Kif11 (Kinesin-like protein KIF11) in Mus musculus [Q6P9P6]

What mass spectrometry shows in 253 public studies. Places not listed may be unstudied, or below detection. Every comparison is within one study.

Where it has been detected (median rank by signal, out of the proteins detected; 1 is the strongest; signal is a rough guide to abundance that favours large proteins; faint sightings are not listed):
• MH22a cells | #160 of 6300 (1 study)
• NSC-34 cells | #320 of 6300 (1 study)
• lymph node T cells | #350 of 7000 (1 study)
• spermatocytes | #440 of 7000 (1 study)
• B cells | #480 of 7500 (1 study)
• Th17 cells | #480 of 6000 (1 study)
• ML-1 cells | #570 of 7000 (1 study)
• B16-F10 cells | #600 of 7400 (1 study)
• pre-B cells | #500 of 3100 (1 study)
• cortical GFP-negative cells | #630 of 4700 (1 study)
• round spermatids | #740 of 6100 (2 studies, 65 to 1400)
• MutuDC cells | #780 of 6400 (1 study)
• E0771 cells | #760 of 6000 (1 study)
• spermatogonia | #760 of 5900 (2 studies, 710 to 810)
• Th2 cells | #920 of 7200 (2 studies, 750 to 1100)
• head | #850 of 5800 (1 study)
• gastruloids | #820 of 5000 (1 study)
• induced regulatory T cells | #710 of 3800 (1 study)
• Hoxb8 progenitor cells | #810 of 4800 (1 study)
• anterior presomitic mesoderm | #1100 of 7500 (1 study)
• Ba/F3 cells | #860 of 4900 (3 studies, 760 to 990)
• embryo | #920 of 5400 (2 studies, 770 to 1100)
• posterior presomitic mesoderm | #1100 of 7400 (1 study)
• blood progenitor cells | #1200 of 8300 (1 study)
• somites | #1100 of 7500 (1 study)
• cytotoxic T cells | #1000 of 6600 (5 studies, 950 to 1200)
• embryo head | #1100 of 7400 (1 study)
• activated CD4+ T cells | #980 of 4800 (1 study)
• mast cells | #1100 of 6600 (1 study)
• morula | #840 of 3500 (2 studies, 650 to 1000)
• embryonic stem cells | #1000 of 5000 (25 studies, middle half 810 to 1600)
• N9 microglia | #1200 of 6300 (1 study)
• T cells | #1200 of 6800 (2 studies, 910 to 1500)
• neocortex | #1100 of 5100 (1 study)
• T-cell blasts | #970 of 4100 (1 study)
• bone marrow-derived macrophages | #1300 of 6400 (4 studies, 630 to 4100)
• late 2-cell embryo | #1100 of 5200 (2 studies, 910 to 1400)
• MPC3 cells | #800 of 2500 (1 study)
• spinal cord neural stem cells | #1200 of 5400 (1 study)
• Pfa1 cells | #1000 of 4100 (1 study)
• lung adenocarcinoma cells | #1200 of 5500 (1 study)
• CD8+ T cells | #1500 of 6600 (13 studies, middle half 1100 to 2300)
• late 1-cell embryo | #1300 of 5200 (2 studies, 1000 to 1700)
• retinal progenitor cells | #1300 of 4700 (1 study)
• CLU177 cells | #1200 of 4100 (1 study)
• kidney medullary cells | #1200 of 4200 (1 study)
• B16 cells | #1400 of 5600 (1 study)
• mIMCD-3 cells | #1400 of 5100 (2 studies, 640 to 2100)
• LLC cells | #1400 of 5500 (1 study)
• lung tumor | #1300 of 4400 (1 study)
• CD4+ T cells | #1600 of 6600 (4 studies, 1000 to 2000)
• primary myoblasts | #1600 of 6000 (1 study)
• activated splenocytes | #1400 of 5000 (1 study)
• RAW264.7 cells | #1400 of 5100 (4 studies, 200 to 3800)
• AML12 cells | #1500 of 5600 (2 studies, 800 to 2300)
• MII oocytes | #1500 of 5200 (2 studies, 1200 to 1800)
• bone marrow pro/pre-B cells | #1400 of 4200 (1 study)
• immortalized macrophages | #1600 of 4900 (1 study)
• CGR8 cells | #1800 of 6000 (1 study)
• γδT17 cells | #1900 of 6100 (1 study)
• MIN6 cells | #1800 of 5600 (2 studies, 1600 to 1900)
• muscle satellite cells | #1300 of 2700 (1 study)
• embryonic fibroblasts | #1900 of 6400 (20 studies, middle half 1500 to 2500)
• MEF cells | #1800 of 5100 (1 study)
• muscle stem cells | #2000 of 6900 (1 study)
• mini-oocytes | #1900 of 6000 (1 study)
• immortalized bone marrow-derived macrophages | #1800 of 5100 (3 studies, 1600 to 3100)
• pluripotent stem cells | #2100 of 7000 (1 study)
• NIH-3T3 cells | #1900 of 5700 (5 studies, 1200 to 3700)
• pancreatic cancer organoids | #1800 of 5100 (1 study)
• AML cells | #1900 of 5600 (1 study)
• cortical astrocytes | #2100 of 6500 (1 study)
• bone marrow inflammatory monocytes | #2200 of 6700 (1 study)
• colon epithelial cells | #2100 of 6200 (2 studies, 1000 to 3200)
• blastocyst | #1800 of 4300 (4 studies, 630 to 2800)
• Neuro-2a cells | #2300 of 6900 (3 studies, 2100 to 3300)
• preCFU-E bone marrow progenitors | #1800 of 4400 (1 study)
• lung tumor-derived cells | #1200 of 1800 (1 study)
• small cell lung cancer cells | #2100 of 5700 (1 study)
• Hepa 1-6 cells | #2500 of 7800 (1 study)
• lineage-negative bone marrow cells | #1800 of 4000 (1 study)
• heart left ventricle | #1500 of 2900 (1 study)
• leukemia stem cells | #2200 of 6100 (2 studies, 1900 to 2600)
• J774A.1 cells | #2200 of 5900 (1 study)
• KPK cells | #1800 of 3700 (1 study)
• thymus | #2600 of 7900 (2 studies, 2600 to 2700)
• Paneth cells | #2000 of 4600 (1 study)
• Paneth cells (Mus musculus with Salmonella enterica) | #2100 of 4600 (1 study)
• bone marrow | #2400 of 6200 (3 studies, 1500 to 2700)
• full-grown oocytes | #2000 of 4200 (1 study)
• fibroblasts | #2500 of 6400 (2 studies, 1100 to 3800)
• testis | #2500 of 6600 (6 studies, 1200 to 4100)
• Hoxb8-FL cells | #1600 of 2600 (1 study)
• hematopoietic progenitor cells | #2500 of 6600 (1 study)
• bloodstream-form parasites (Trypanosoma brucei brucei with Mus musculus) | #2300 of 5300 (1 study)
• neuroblastoma tumor | #2900 of 8200 (2 studies, 2400 to 3400)
• NCU10K cells | #1900 of 3600 (1 study)
• bone marrow monocytes | #2100 of 4100 (1 study)
• RAW264.7 cells (Mus musculus with Streptococcus suis) | #1700 of 2800 (1 study)
• cortical neurons | #2400 of 5200 (2 studies, 2100 to 2700)
• small intestine | #2600 of 6000 (2 studies, 1700 to 3400)
• mammary tumor cells | #1700 of 2700 (1 study)
• neural stem cells | #2100 of 4000 (3 studies, 1100 to 2600)
• pancreatic cancer cells | #2900 of 7100 (1 study)
• cardiac outflow tract | #2700 of 6200 (1 study)
• femur | #2700 of 6200 (1 study)
• spleen | #3000 of 7500 (7 studies, 1000 to 4000)
• embryonic cerebral cortex | #2800 of 6200 (2 studies, 2500 to 3000)
• iKras PDAC cells | #2500 of 5100 (1 study)
• cortical neurons (Mus musculus with West Nile virus) | #2500 of 4800 (1 study)
• LM3 cells | #2900 of 5800 (1 study)
• BMA3.1A7 cells | #2800 of 5500 (1 study)
• C2C12 cells | #3000 of 6100 (2 studies, 2400 to 3500)
• forearm bone | #3100 of 6400 (1 study)
• pelvis | #3000 of 6100 (1 study)
• BV-2 cells | #3100 of 6200 (3 studies, 1600 to 4400)
• tenocytes | #3100 of 6200 (1 study)
• preMegE bone marrow progenitors | #2600 of 4200 (1 study)
• colon epithelium (Mus musculus with Citrobacter rodentium) | #3300 of 6300 (1 study)
• intestinal crypts | #2600 of 4100 (1 study)
• spinal cord stem cell cultures | #3700 of 7700 (1 study)
• activated B cells | #3800 of 7800 (2 studies, 2300 to 5300)
• oocytes | #2700 of 3900 (3 studies, 2300 to 3900)
• IMG microglial cells | #3800 of 7700 (2 studies, 3700 to 3900)
• intestinal organoids | #3200 of 5300 (2 studies, 2300 to 4100)
• pancreatic epithelial cells | #3300 of 5400 (1 study)
• kidney | #3800 of 7100 (2 studies, 3400 to 4100)
• stomach | #3800 of 7100 (1 study)
• jejunum | #4100 of 7600 (2 studies, 3400 to 4700)
• large intestine | #4100 of 7300 (1 study)
• hepatoma cells | #4600 of 8600 (1 study)
• cancer-associated fibroblasts | #3800 of 5500 (1 study)
• ovary | #4500 of 7900 (1 study)
• brain | #4900 of 7400 (1 study)
• spinal cord macrophages | #5400 of 8400 (1 study)
• mammary xenograft tumor (Homo sapiens with Mus musculus) | #5500 of 8100 (1 study)
• cerebral cortex | #5700 of 8600 (1 study)
• primary neurons | #6000 of 9200 (1 study)

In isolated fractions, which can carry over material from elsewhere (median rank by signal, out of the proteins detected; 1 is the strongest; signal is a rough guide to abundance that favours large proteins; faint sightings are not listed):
• brain endothelial cells, extracellular vesicles | #560 of 4900 (1 study)
• SCLC cells, extracellular vesicles | #500 of 2300 (1 study)
• T-cell blasts, exosomes | #590 of 3100 (1 study)
• MH-S cells, extracellular vesicles | #700 of 4300 (1 study)
• embryonic stem cells, nucleus | #760 of 4200 (3 studies, 620 to 1800)
• embryonic stem cells, nuclear extract | #690 of 3200 (2 studies, 640 to 740)
• C2C12 cells, nucleus | #990 of 5800 (1 study)
• stem cells, chromatin | #930 of 4300 (1 study)
• embryonic stem cells, cytosol | #870 of 3300 (1 study)
• epiblast stem cells, chromatin | #1000 of 4000 (1 study)
• embryonic stem cells, mitotic chromosomes | #920 of 3100 (1 study)
• pluripotent stem cells, chromatin | #1200 of 5600 (1 study)
• bone marrow, cytoplasm | #1600 of 8000 (1 study)
• embryonic stem cells, chromatin | #2100 of 7900 (1 study)

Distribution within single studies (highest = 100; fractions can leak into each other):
• blastocyst 100, morula 97, 8-cell embryo 84, late 2-cell embryo 67, down to MII oocytes 48

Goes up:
• naive CD4 T cells from mouse lymph nodes, FACS sorted and activated for 20 h on plate-bound anti-CD3 and anti-CD28 | Cmtr1 conditional knockout vs control | 1.3-fold (n=4)
• primary B cells from mouse lymph nodes, activated in culture | LPS + IL-4 stimulation vs naive | quantified only in LPS + IL-4 (n=3)
• primary B cells from mouse lymph nodes | activated vs naive | quantified only in Activated control (n=3)
• CD19+ B cells sorted from lymph nodes of adult C57BL/6 mice | LPS and IL-4 (24 h) vs naive | quantified only in LPS + IL-4 (n=3)
• B cells purified from lymph nodes of adult C57BL/6 mice | anti-CD40 (40 h) vs naive | quantified only in CD40 (n=3)
• B cells purified from lymph nodes of adult C57BL/6 mice | anti-CD40 + IL-4 (40 h) vs naive | quantified only in CD40 + IL-4 (n=3)
• B cells purified from lymph nodes of adult C57BL/6 mice | anti-IgM (40 h) vs naive | quantified only in IgM (n=3)
• B cells purified from lymph nodes of adult C57BL/6 mice | anti-IgM + anti-CD40 (40 h) vs naive | quantified only in IgM + CD40 (n=3); this study has 2 more such comparisons
• C2C12 mouse myotubes | T-cadherin siRNA vs control siRNA | 3.1-fold (n=4)
• activated OT-1 CD8 T cells expanded in culture from mouse lymph nodes, fixed and sorted by cell cycle phase | late G1 (high phospho-Rb) vs G0/early G1 (low phospho-Rb) | 2.6-fold (n=3)
• activated OT-1 CD8 T cells expanded in culture from mouse lymph nodes, fixed and sorted by cell cycle phase | S phase vs late G1 phase | 2-fold (n=3)
• activated OT-1 CD8 T cells expanded in culture from mouse lymph nodes, fixed and sorted by cell cycle phase | G2 and M phase vs late G1 phase | 2.6-fold (n=3)
• CD8+ T cells from wild-type mice | CD3/CD28 stimulation for 48 h vs not stimulated, Foxk1 knockout | 16-fold (n=4)
• decellularized extracellular matrix of colon from mice | DSS colitis day 10 vs healthy | 3-fold (n=5)
• EpCAM+ colonic epithelial cells sorted from distal colon of C57BL/6 mice | wild-type C. rodentium-attached cells (6 dpi) vs uninfected | 1.4-fold (n=3)
• EpCAM+ colonic epithelial cells sorted from distal colon of C57BL/6 mice | CRM12 C. rodentium-attached cells (6 dpi) vs uninfected | 1.4-fold (n=3)
• mouse embryonic stem cells (E14TG2a) differentiated towards epiblast-like cells | 24 h of epiblast-like cell induction vs untreated | 1.7-fold (n=4)
• mouse embryonic stem cells (E14TG2a) differentiated towards epiblast-like cells | 48 h of epiblast-like cell induction vs untreated | 1.7-fold (n=4)
• mouse E14Tg2a embryonic stem cells | serum/LIF steady state vs 2iL ground state | 1.6-fold (n=3)
• mouse E14Tg2a embryonic stem cells | epiblast-like stem cells (72 h) vs 2iL ground state | 1.6-fold (n=3)
• mouse E14Tg2a embryonic stem cells | 2iL to serum/LIF for 1 day vs 2iL | 1.7-fold (n=3)
• mouse E14Tg2a embryonic stem cells | 2iL to serum/LIF for 3 days vs 2iL | 1.7-fold (n=3)
• mouse E14Tg2a embryonic stem cells | 2iL to serum/LIF for 7 days vs 2iL | 1.6-fold (n=3)
• epiblast-like cells differentiated for 48 h from mouse J1 embryonic stem cells vs naive mouse J1 embryonic stem cells cultured in 2i/LIF | epiblast-like cells (48 h differentiation) vs naive embryonic stem cells, both wild type | 1.9-fold (n=3)
• mouse iKras pancreatic ductal adenocarcinoma cells | Kras G12D induction (doxycycline 24 h) vs uninduced | 2.2-fold (n=2)
• intestinal epithelial cells isolated from the colon of mice | wild-type Citrobacter rodentium infection vs uninfected | 2.3-fold (n=2)
• mouse kidney medullary (KM) cells | ethanol vs untreated, in wild-type cells | 2.2-fold (n=3)
• NIH3T3 mouse fibroblast stable clones expressing human Erk1 | Erk1 R84S vs wild-type Erk1, day 3 | 1.8-fold (n=3)
• mouse NIH3T3 fibroblasts, fixed and sorted by cell cycle phase | G2 and M phase vs G1 phase | 3.8-fold (n=4)
• RAW264.7-Dox-Cas9 mouse macrophage cells with Cas9 induced by doxycycline | Psmb7 knockout vs ROSA control knockout, both stimulated with LPS | 1.8-fold (n=3)
• testes of adult mice | Mov10l1 conditional knockout vs littermate control | 1.9-fold (n=5)

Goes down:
• secreted proteins in concentrated culture supernatant of mouse 9091 pancreatic cancer cells | trametinib plus nintedanib (3 days) vs untreated | 2.1-fold (n=3)
• splenic B cells from Cd23-cre mice activated for 24 h on CD40L-expressing feeder cells with IL-4 | Eif4a1 knockout vs wild type | 5.6-fold (n=3)
• splenic follicular B cells from mice, sorted and activated in culture with anti-IgM and IL-4 for 24 h | Myc knockout vs control | 3.7-fold (n=3)
• primary B cells from mouse lymph nodes, activated in culture | rapamycin vs no rapamycin, both with anti-IgM + anti-CD40 + IL-4 | 44-fold (n=3)
• splenic CD23+ B cells from mice, purified and stimulated in vitro | TLR9 ligand added vs none, in wild-type B cells stimulated with anti-IgM and anti-CD40 | 1.6-fold (n=4)
• splenic CD23+ B cells from mice, purified and stimulated in vitro | TLR9 ligand added vs none, in Rock1 knockout B cells stimulated with anti-IgM and anti-CD40 | 1.8-fold (n=4)
• mouse Ba/F3 cells expressing FLT3-ITD with the insertion in the juxtamembrane domain | quizartinib (24 h) vs untreated | 3.5-fold (n=4)
• mouse Ba/F3 cells expressing FLT3-ITD with the insertion in the tyrosine kinase domain | quizartinib (24 h) vs untreated | 2.2-fold (n=4)
• subcellular fractions of mouse Ba/F3 cells expressing FLT3-ITD in the juxtamembrane domain | midostaurin (100 nM, 24 h) vs untreated | 2.6-fold (n=3)
• single pre-implantation mouse embryos | mTOR inhibitor (2 days) vs normal E4.5 | 2-fold (n=5)
• membrane fraction of bone marrow cells from INR leukemic mice co-cultured with bone marrow endothelial cells | Compound 27 Elovl1 inhibitor (7 days) vs vehicle | 1.6-fold (n=3)
• cultured Kras-driven mouse cancer cells (PMXS vector control line) | 24 h starvation vs untreated | 1.3-fold (n=3)
• primary CD4+ T cells from mice transduced with an empty vector | CD3/CD28 activation for 48 h vs non-stimulated, empty vector | 1.6-fold (n=4)
• anti-CD3-activated CD8 T cells from spleens of OT-I/Cas9 mice, expanded in culture | AGN192403 vs vehicle | 1.6-fold (n=3)
• mouse CD8 T cells activated and expanded in culture for 8 days | SGC-0946 vs DMSO | 1.6-fold (n=4)
• CD8+ T cells from wild-type mice | Foxk1 knockout vs wild type, CD3/CD28 stimulation for 24 h | 1.6-fold (n=4)
• cultured mouse cells with mutant ZNG1 vs cultured mouse cells with wild-type ZNG1 | ZNG1 mutant vs wild type, both with Beng50 | 2.8-fold (n=4)
• cultured early preimplantation embryos of mice | cycloheximide (12 h) vs untreated (12 h) | 1.8-fold (n=2)
• mouse EPP2 pancreatic cancer cells with doxycycline-induced Cas9 | Elp3 knockout vs control, both DMSO | 1.5-fold (n=5)
• mouse EPP2 pancreatic cancer cells with doxycycline-induced Cas9 | Ctu1 knockout vs control, both with 50 nM rapamycin | 1.9-fold (n=5)
• mouse EPP2 pancreatic cancer cells with doxycycline-induced Cas9 | Elp3 knockout vs control, both with 50 nM rapamycin | 2-fold (n=5)
• mouse EPP2 pancreatic cancer cells with doxycycline-induced Cas9 | 50 nM rapamycin (40 h) vs DMSO in Ctu1 knockout cells | 1.8-fold (n=5)
• mouse EPP2 pancreatic cancer cells with doxycycline-induced Cas9 | 50 nM rapamycin (40 h) vs DMSO in Elp3 knockout cells | 1.6-fold (n=5)
• mouse embryonic stem cell-derived gastruloids | 72 h vs 0 h | 1.6-fold (n=3)
• mouse embryonic stem cell-derived gastruloids | 96 h vs 0 h | 1.6-fold (n=3)
• mouse embryonic stem cell-derived gastruloids | 120 h vs 0 h | 1.8-fold (n=3)
• neutrophils differentiated from mouse Hoxb8 cells for 4 days vs mouse Hoxb8 cell-derived progenitors, before differentiation | day 4 neutrophils vs day 0 progenitors, control cells | 7.2-fold (n=3)
• immortalized bone-marrow-derived macrophages from mice | Pam3CSK4 (100 ng/mL, 6 h) vs untreated | 2.2-fold (n=3)
• immortalized bone-marrow-derived macrophages from mice | extracellular Kdo2-lipid A (1 ng/mL, 24 h) vs untreated | 1.7-fold (n=3)
• immortalized bone-marrow-derived macrophages from mice | Pam3CSK4 priming then transfected Kdo2-lipid A vs untreated | 4.3-fold (n=3)
• immortalized bone-marrow-derived macrophages from mice | Pam3CSK4 priming then transfected lipid IVa vs untreated | 2.1-fold (n=3)
• mini-gut organoids grown from mouse Lgr5+ intestinal stem cells in Matrigel | differentiated enterocyte-like state (Wnt inhibition with IWP-2) vs crypt-like state (Wnt stimulation with CHIR99021) | 1.9-fold (n=3)
• mini-gut organoids grown in Matrigel from mouse Lgr5+ intestinal stem cells | differentiated (Wnt inhibition, IWP-2) vs crypt-like (Wnt stimulation, CHIR99021) | 2.1-fold (n=3)
• small intestinal organoids from VillinCreER T2 Cdk8 flox/flox Cdk19 knockout mice | 4-OHT-induced Cdk8 deletion (Cdk8/19 knockout) vs ethanol vehicle | 1.6-fold (n=3)
• J774.2 mouse macrophage cells | Mycobacterium tuberculosis infection (MOI 5, 24 h) vs uninfected | 2.9-fold (n=3)
• leukemia stem cell-enriched GFP+Kit+ bone marrow cells from mice transplanted with LSK cells transduced with an oncogene | AML1-ETO-driven vs MLL-AF9-driven leukemia | 1.6-fold (n=4)
• mouse macrophages in culture | Neisseria OMVs (50 µg/mL, 24 h) vs PBS | 3.2-fold (n=3)
• cultured primary mouse mast cells | IL-4 vs untreated | 1.7-fold (n=4)
• cultured primary mouse mast cells | IgE and IL-4 vs untreated | 2-fold (n=4)
• cultured primary mouse mast cells | IgE and IL-33 vs untreated | 1.8-fold (n=4)
• cultured primary mouse mast cells | IL-4 and IL-33 vs untreated | 2.1-fold (n=4)
• cultured primary mouse mast cells | IgE, IL-4 and IL-33 vs untreated | 3.5-fold (n=4)
• MutuDC dendritic cell line from mouse | CpG vs mock | 1.7-fold (n=3)
• neocortex lysate of CD-1 mice | E15.5 vs E14 | 2.9-fold (n=3)
• neocortex lysate of CD-1 mice | P0 vs E17 | 3.8-fold (n=3)
• NIH3T3 mouse fibroblast stable clones expressing human Erk1 | day 3 vs day 1 after plating, wild-type Erk1 | 2.5-fold (n=3)
• NIH3T3 mouse fibroblast stable clones expressing human Erk1 | day 3 vs day 1 after plating, Erk1 R84S | 1.5-fold (n=3)
• mouse RAW264.7 macrophage cell line | IFN-γ and LPS (24 h) vs untreated | 2.1-fold (n=3, technical repeats)
• RAW264.7-Dox-Cas9 mouse macrophage cells with Cas9 induced by doxycycline | LPS vs untreated, in ROSA control knockout cells | 2.5-fold (n=3)
• sorted male germ cells from mouse testis | round spermatids vs late diplotene spermatocytes | 1.9-fold (n=3)
• spleen of C57BL/6J mice | 4 weeks vs 1 week of age | 2.4-fold (n=10)
• spleen of C57BL/6J mice | 8 weeks vs 4 weeks of age | 2.6-fold (n=10)
• testes of postnatal day 14 mice | Stra8-Cre Rnu11 (U11 snRNA) knockout vs control | 1.6-fold (n=3)
• in vitro-expanded IL-17-producing γδ T cells from mouse lymph nodes | IL-1β and IL-23 (psoriatic) vs IL-7 alone (homeostatic) | 1.6-fold (n=12)

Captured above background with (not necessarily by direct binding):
• affinity pull-downs from cultured mouse cells | TBK1 pull-down vs GFP alone | 5100-fold (n=8)
• anti-FLAG pull-downs from Eif4a2-knockout mouse embryonic stem cells | FLAG-Eif4a2 PTC pull-down vs empty FLAG vector | quantified only in Eif4a2 PTC (n=3)
• anti-KLF5 and control IgG immunoprecipitations from mouse E14 embryonic stem cells | KLF5 antibody pull-down vs IgG control | 5.2-fold (n=3)
• anti-KLF5 and control IgG immunoprecipitations from mouse trophoblast stem cells | KLF5 antibody pull-down vs IgG control | quantified only in TSC KLF5 (n=3)

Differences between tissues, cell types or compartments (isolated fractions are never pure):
• Mus musculus bone marrow monocytes | CD11b-high vs CD11b-low precursors, both from control mice | 2.1-fold lower (n=4)
• Mus musculus | GFP-positive interneurons vs GFP-negative cells, both from sham mice | 6.5-fold higher (n=6)
• FACS-sorted cells from mouse embryonic stem cell-derived gastruloids | BFP-positive vs reporter-negative cells | 1.9-fold higher (n=3)
• Mus musculus | preCFU-E vs preMegE, both wild type | 2.2-fold higher (n=3)
• Mus musculus T-cell blasts | exosomes vs parental cell lysate | 3.4-fold higher (n=3)
• Mus musculus T-cell blasts | exosomes vs parental cell lysate | 1.9-fold higher (n=3)

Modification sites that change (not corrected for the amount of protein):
• S988 phosphorylation (Q6P9P6): mouse embryonic stem cells (E14TG2a) differentiated towards epiblast-like cells | 30 min of epiblast-like cell induction vs untreated | quantified only in 30 min (n=4)
• S988 phosphorylation (Q6P9P6): mouse mammary tumour cells with a conditional p38a (Mapk14) allele, SILAC-labelled cultures, phosphopeptide-enriched | p38a deletion (4-hydroxytamoxifen) vs ethanol vehicle | 1.6-fold higher (n=7)
• T925 phosphorylation (Q6P9P6): mouse NIH3T3 cell clones stably expressing human Erk1 | day 3 vs day 1 after plating, wild-type Erk1 | 5.7-fold lower (n=3)
• T925 phosphorylation (Q6P9P6): mouse NIH3T3 cell clones stably expressing human Erk1 | day 3 vs day 1 after plating, Erk1 R84H | 2.3-fold lower (n=3)
• T925 phosphorylation (Q6P9P6): mouse NMuMG mammary epithelial cells stably expressing the indicated construct | Fgfr2 lacking exon 18 overexpression vs GFP | 1.7-fold lower (n=4)